COL18A1 (Collagen type XVIII alpha 1 chain), Felis catus

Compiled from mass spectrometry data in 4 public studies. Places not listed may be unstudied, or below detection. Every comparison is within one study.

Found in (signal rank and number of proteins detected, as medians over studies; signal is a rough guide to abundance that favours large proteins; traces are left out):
- renal cortex — #370 of 2600 (1 study)
- renal medulla — #360 of 2400 (1 study)
- urine — #110 of 200 (1 study)
- connective tissue — #340 of 1800 (1 study)
- blood serum — #330 of 1600 (1 study)
- adipose tissue — #180 of 350 (1 study)
- skeletal muscle — #1200 of 2100 (1 study)